## SCPL29, Serine carboxypeptidase-like 29, Arabidopsis thaliana

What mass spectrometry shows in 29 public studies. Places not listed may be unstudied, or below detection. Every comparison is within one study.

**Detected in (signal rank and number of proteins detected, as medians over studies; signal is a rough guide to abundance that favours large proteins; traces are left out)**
- seed  no. 1400 of 7800 (1 study)
- root  no. 1700 of 5700 (6 studies, 840 to 2700)
- mature pollen  no. 1400 of 3700 (1 study)
- seedling  no. 1800 of 4800 (12 studies, middle half 1400 to 2100)
- leaf  no. 1700 of 3100 (4 studies, 1600 to 2200)
- whole plant  no. 2400 of 4800 (4 studies, 1400 to 2600)
- shoot  no. 3000 of 6000 (3 studies, 2600 to 3500)
- leaf epidermis  no. 2400 of 3700 (1 study)

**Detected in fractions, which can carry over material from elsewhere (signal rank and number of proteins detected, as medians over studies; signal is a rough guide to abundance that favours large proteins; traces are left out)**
- seed, polysomes  no. 1300 of 6400 (1 study)
- seed, monosomes  no. 1700 of 6300 (1 study)

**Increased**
- seeds of Arabidopsis thaliana accession Col-0 | imbibed (48 h) vs after-ripened seeds, monosomal fraction | 4.7× (n=3)
- seeds of Arabidopsis thaliana accession Col-0 | imbibed (48 h) vs freshly harvested seeds, polysomal fraction | 6.8× (n=3)
- seeds of Arabidopsis thaliana accession Cvi-0 | imbibed (48 h) vs after-ripened seeds, monosomal fraction | 1.7× (n=3)
- seedlings of Arabidopsis thaliana Col-0 | 150 mM NaCl for 2 days vs untreated, in Col-0 | 1.7× (n=3)
- Arabidopsis thaliana Col-0 plants | carbon starvation vs control with carbon | 2.5× (n=4)
- Arabidopsis thaliana Col-0 plants | nitrogen starvation vs control with nitrogen | 2.4× (n=4)
- Arabidopsis thaliana plants | carbon starvation vs control with carbon, in atg5 knockout | 2.3× (n=4)
- Arabidopsis thaliana plants | nitrogen starvation vs control with nitrogen, in atg7 knockout | 1.5× (n=4)
- Arabidopsis thaliana plants | carbon starvation vs control with carbon, in atg8 nine-gene mutant | 1.5× (n=4)

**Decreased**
- roots of 11-day-old Arabidopsis thaliana seedlings | 10 mM KNO3 vs 1 mM KNO3, in Col-0 wild type | 2.5× (n=4)
- seeds of Arabidopsis thaliana accession Cvi-0 vs seeds of Arabidopsis thaliana accession Col-0 | Cvi-0 vs Col-0, imbibed seeds, monosomal fraction | 3.9× (n=3)
- seeds of Arabidopsis thaliana accession Cvi-0 vs seeds of Arabidopsis thaliana accession Col-0 | Cvi-0 vs Col-0, imbibed seeds, polysomal fraction | 6× (n=3)